# LTBP2 – Latent transforming growth factor beta binding protein 2, Sus scrofa [ENSSSCP00000002566]

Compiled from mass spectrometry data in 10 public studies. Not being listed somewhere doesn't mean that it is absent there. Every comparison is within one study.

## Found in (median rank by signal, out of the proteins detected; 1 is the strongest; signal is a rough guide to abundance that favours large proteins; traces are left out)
- lung | #880 of 4600 (1 study)
- blood plasma | #450 of 1000 (1 study)
- lung lower lobe | #840 of 3200 (1 study)
- breast | #850 of 2200 (1 study)
- lung upper lobe | #990 of 2900 (1 study)
- heart left ventricle | #1500 of 3500 (1 study)
- left atrium | #1900 of 5200 (1 study)
- vocal fold | #1100 of 1600 (1 study)
- left ventricle | #2400 of 5000 (1 study)
- right atrium | #2600 of 5200 (1 study)
- lung | #3000 of 6100 (1 study)
- right ventricle | #2700 of 5000 (1 study)
- anterior pituitary cells | #4000 of 6400 (1 study)

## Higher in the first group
- backfat of Ningxiang barrow pigs | 360 days vs 60 days of age | 2.1x (n=3)